PF3D7_0710800 – Protein transport protein USE1, putative, Plasmodium falciparum [Q8IBY2]

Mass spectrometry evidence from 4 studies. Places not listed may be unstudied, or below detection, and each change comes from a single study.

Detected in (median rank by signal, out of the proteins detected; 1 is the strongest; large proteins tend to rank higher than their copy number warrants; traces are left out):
* cultured cells | #1700 of 3800 (2 studies, 1500 to 1800)
* gametocytes | #2100 of 4300 (1 study)
* asexual blood stage (Plasmodium falciparum with Homo sapiens) | #3800 of 5900 (1 study)

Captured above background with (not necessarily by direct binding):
* streptavidin pull-downs from Plasmodium falciparum 3D7 blood-stage parasites expressing 2xFKBP-PfVAP and FRB-miniTurbo | rapalog-induced miniTurbo recruitment to PfVAP vs no rapalog | 4x (n=3)